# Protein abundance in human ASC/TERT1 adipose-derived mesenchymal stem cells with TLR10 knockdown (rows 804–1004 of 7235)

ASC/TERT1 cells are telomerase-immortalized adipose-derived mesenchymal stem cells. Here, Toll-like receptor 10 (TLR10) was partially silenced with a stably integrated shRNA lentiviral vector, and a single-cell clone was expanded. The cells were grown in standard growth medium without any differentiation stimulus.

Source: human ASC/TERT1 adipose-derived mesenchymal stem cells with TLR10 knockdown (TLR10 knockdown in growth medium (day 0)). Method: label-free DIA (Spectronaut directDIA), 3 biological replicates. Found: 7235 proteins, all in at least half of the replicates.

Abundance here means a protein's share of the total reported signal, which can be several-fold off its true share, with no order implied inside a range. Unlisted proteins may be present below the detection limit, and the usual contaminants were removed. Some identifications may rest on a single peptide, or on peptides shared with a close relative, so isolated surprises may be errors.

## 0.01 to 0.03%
symbol	description
ABCF1	ATP-binding cassette sub-family F member 1
ACBD3	Golgi resident protein GCP60
ACO1	Cytoplasmic aconitate hydratase
ACP1	Low molecular weight phosphotyrosine protein phosphatase
AGO2	Protein argonaute-2
AIMP1	Aminoacyl tRNA synthase complex-interacting multifunctional protein 1
AIMP2	Aminoacyl tRNA synthase complex-interacting multifunctional protein 2
AK3	GTP:AMP phosphotransferase AK3, mitochondrial
AK5	Adenylate kinase isoenzyme 5
ALDH6A1	Methylmalonate-semialdehyde/malonate-semialdehyde dehydrogenase [acylating], mitochondrial
AP2A1	AP-2 complex subunit alpha-1
AP3B1	AP-3 complex subunit beta-1
API5	Apoptosis inhibitor 5
ARHGAP18	Rho GTPase-activating protein 18
ASNS	Asparagine synthetase [glutamine-hydrolyzing]
ASPH	Aspartyl/asparaginyl beta-hydroxylase
ATAD3A	ATPase family AAA domain-containing protein 3A
ATP5MG	ATP synthase F(0) complex subunit g, mitochondrial
ATP6V1B2	V-type proton ATPase subunit B, brain isoform
BLVRA	Biliverdin reductase A
BRCC3	Lys-63-specific deubiquitinase BRCC36
BSG	Basigin
BTF3L4	Transcription factor BTF3 homolog 4
BZW1	eIF5-mimic protein 2
CAD	Multifunctional protein CAD
CARHSP1	Calcium-regulated heat-stable protein 1
CAT	Catalase
CATSPER2	Cation channel sperm-associated protein 2
CBX3	Chromobox protein homolog 3
CHCHD2	Coiled-coil-helix-coiled-coil-helix domain-containing protein 2
CHCHD3	MICOS complex subunit MIC19
CNRIP1	CB1 cannabinoid receptor-interacting protein 1
COPE	Coatomer subunit epsilon
CTNND1	Catenin delta-1
CTSA	Lysosomal protective protein
CTSK	Cathepsin K
CYBRD1	Plasma membrane ascorbate-dependent reductase CYBRD1
CZIB	CXXC motif containing zinc binding protein
DAP	Death-associated protein 1
DBNL	Drebrin-like protein
DCTN2	Dynactin subunit 2
DCTN3	Dynactin subunit 3
DLAT	Dihydrolipoyllysine-residue acetyltransferase component of pyruvate dehydrogenase complex, mitochondrial
DNAJB1	DnaJ homolog subfamily B member 1
DTYMK	Thymidylate kinase
ECI2	Enoyl-CoA delta isomerase 2
EIF3H	Eukaryotic translation initiation factor 3 subunit H
EIF3K	Eukaryotic translation initiation factor 3 subunit K
EIF3L	Eukaryotic translation initiation factor 3 subunit L
EIF4A2	Eukaryotic initiation factor 4A-II
EIF4G2	Eukaryotic translation initiation factor 4 gamma 2
EPB41L2	Band 4.1-like protein 2
EPB41L3	Band 4.1-like protein 3
EWSR1	RNA-binding protein EWS
FAM3C	Protein FAM3C
FBLL1	RNA 2'-O-methyltransferase FBLL1
FH	Fumarate hydratase, mitochondrial
FKBP3	Peptidyl-prolyl cis-trans isomerase FKBP3
FUBP3	Far upstream element-binding protein 3
FUS	RNA-binding protein FUS
GBA1	Lysosomal acid glucosylceramidase
GET3	ATPase GET3
GMPPB	Mannose-1-phosphate guanylyltransferase catalytic subunit beta
GNA11	Guanine nucleotide-binding protein subunit alpha-11
GPX8	Probable glutathione peroxidase 8
GRPEL1	GrpE protein homolog 1, mitochondrial
GSPT1	Eukaryotic peptide chain release factor GTP-binding subunit ERF3A
GSS	Glutathione synthetase
GYG1	Glycogenin-1
H2AZ1/H2AZ2	Histone H2A.Z
HGS	Hepatocyte growth factor-regulated tyrosine kinase substrate
HK1	Hexokinase-1
HMOX1	Heme oxygenase 1
HNRNPA0	Heterogeneous nuclear ribonucleoprotein A0
IDH3A	Isocitrate dehydrogenase [NAD] subunit alpha, mitochondrial
IGF2BP3	Insulin-like growth factor 2 mRNA-binding protein 3
IGF2R	Cation-independent mannose-6-phosphate receptor
ITGA5	Integrin alpha-5
ITGAV	Integrin alpha-V
KARS1	Lysine--tRNA ligase
KYAT3	Kynurenine--oxoglutarate transaminase 3
LAMTOR2	Ragulator complex protein LAMTOR2
LAP3	Cytosol aminopeptidase
LETM1	Mitochondrial proton/calcium exchanger protein
LMCD1	LIM and cysteine-rich domains protein 1
LRRC47	Leucine-rich repeat-containing protein 47
LSM8	U6 snRNA-associated Sm-like protein LSm8
LUC7L2	Putative RNA-binding protein Luc7-like 2
MAK16	Protein MAK16 homolog
MCM3	DNA replication licensing factor MCM3
MGST1	Microsomal glutathione S-transferase 1
MIGA1	Mitoguardin 1
MRPL12	Large ribosomal subunit protein bL12m
MTAP	S-methyl-5'-thioadenosine phosphorylase
MTDH	Protein LYRIC
MTPN	Myotrophin
MX1	Interferon-induced GTP-binding protein Mx1
NAA15	N-alpha-acetyltransferase 15, NatA auxiliary subunit
NAPA	Alpha-soluble NSF attachment protein
NASP	Nuclear autoantigenic sperm protein
NDUFAF2	NADH dehydrogenase [ubiquinone] 1 alpha subcomplex assembly factor 2
NDUFS1	NADH-ubiquinone oxidoreductase 75 kDa subunit, mitochondrial
NDUFV1	NADH dehydrogenase [ubiquinone] flavoprotein 1, mitochondrial
NENF	Neudesin
NIBAN2	Protein Niban 2
NOP58	Nucleolar protein 58
NRAS	GTPase NRas
NSDHL	Sterol-4-alpha-carboxylate 3-dehydrogenase, decarboxylating
NUDCD1	NudC domain-containing protein 1
NUDT5	ADP-sugar pyrophosphatase
NUP62	Nuclear pore glycoprotein p62
OTUB1	Ubiquitin thioesterase OTUB1
P3H1	Prolyl 3-hydroxylase 1
PACSIN2	Protein kinase C and casein kinase substrate in neurons protein 2
PALLD	Palladin
PARP1	Poly [ADP-ribose] polymerase 1
PCBP3	Poly(rC)-binding protein 3
PDCD5	Programmed cell death protein 5
PDLIM4	PDZ and LIM domain protein 4
PDXK	Pyridoxal kinase
PFKM	ATP-dependent 6-phosphofructokinase, muscle type
PLBD2	Putative phospholipase B-like 2
PML	Protein PML
PNP	Purine nucleoside phosphorylase
PPA2	Inorganic pyrophosphatase 2, mitochondrial
PPIF	Peptidyl-prolyl cis-trans isomerase F, mitochondrial
PPME1	Protein phosphatase methylesterase 1
PPP1R12A	Protein phosphatase 1 regulatory subunit 12A
PPP5C	Serine/threonine-protein phosphatase 5
PRDX2	Peroxiredoxin-2
PREP	Prolyl endopeptidase
PRPF19	Pre-mRNA-processing factor 19
PSMC3	26S proteasome regulatory subunit 6A
PSMC4	26S proteasome regulatory subunit 6B
PSMD5	26S proteasome non-ATPase regulatory subunit 5
PSMD6	26S proteasome non-ATPase regulatory subunit 6
PSMD9	26S proteasome non-ATPase regulatory subunit 9
PTBP3	Polypyrimidine tract-binding protein 3
PTPN1	Tyrosine-protein phosphatase non-receptor type 1
RAB18	Ras-related protein Rab-18
RALY	RNA-binding protein Raly
RANBP2	E3 SUMO-protein ligase RanBP2
RAP2B	Ras-related protein Rap-2b
RBBP4	Histone-binding protein RBBP4
RCN2	Reticulocalbin-2
RECQL	ATP-dependent DNA helicase Q1
REXO2	Oligoribonuclease, mitochondrial
RNPS1	RNA-binding protein with serine-rich domain 1
RO60	RNA-binding protein RO60
RPL31	Large ribosomal subunit protein eL31
RPS27L	Ribosomal protein eS27-like
RSU1	Ras suppressor protein 1
SAFB	Scaffold attachment factor B1
SAFB2	Scaffold attachment factor B2
SEC24D	Protein transport protein Sec24D
SERPINB6	Serpin B6
SF3B2	Splicing factor 3B subunit 2
SFXN1	Sideroflexin-1
SGTA	Small glutamine-rich tetratricopeptide repeat-containing protein alpha
SH3BGRL	Adapter SH3BGRL
SH3GL1	Endophilin-A2
SH3PXD2B	SH3 and PX domain-containing protein 2B
SLC25A1	Tricarboxylate transport protein, mitochondrial
SMS	Spermine synthase
SNRNP200	U5 small nuclear ribonucleoprotein 200 kDa helicase
SNX12	Sorting nexin-12
SPAG9	C-Jun-amino-terminal kinase-interacting protein 4
SPCS2	Signal peptidase complex subunit 2
SPCS3	Signal peptidase complex subunit 3
SRPRA	Signal recognition particle receptor subunit alpha
SRRT	Serrate RNA effector molecule homolog
SRSF1	Serine/arginine-rich splicing factor 1
SRSF9	Serine/arginine-rich splicing factor 9
ST13	Hsc70-interacting protein
STARD13	StAR-related lipid transfer protein 13
STAT1	Signal transducer and activator of transcription 1-alpha/beta
SUCLG1	Succinate--CoA ligase [ADP/GDP-forming] subunit alpha, mitochondrial
SUMO1	Small ubiquitin-related modifier 1
TARDBP	TAR DNA-binding protein 43
TARS1	Threonine--tRNA ligase 1, cytoplasmic
TBCB	Tubulin-folding cofactor B
TBL2	Transducin beta-like protein 2
THRAP3	Thyroid hormone receptor-associated protein 3
TIMM9	Mitochondrial import inner membrane translocase subunit Tim9
TMEM43	Transmembrane protein 43
TMOD3	Tropomodulin-3
TOMM70	Mitochondrial import receptor subunit TOM70
TRAP1	Heat shock protein 75 kDa, mitochondrial
TUBB2A	Tubulin beta-2A chain
TUBB3	Tubulin beta-3 chain
TWF2	Twinfilin-2
UBA6	Ubiquitin-like modifier-activating enzyme 6
UBE2I	SUMO-conjugating enzyme UBC9
UBQLN1	Ubiquilin-1
UQCRFS1	Cytochrome b-c1 complex subunit Rieske, mitochondrial
UROD	Uroporphyrinogen decarboxylase
VARS1	Valine--tRNA ligase
WARS1	Tryptophan--tRNA ligase, cytoplasmic
XPNPEP1	Xaa-Pro aminopeptidase 1
YWHAH	14-3-3 protein eta
ZYX	Zyxin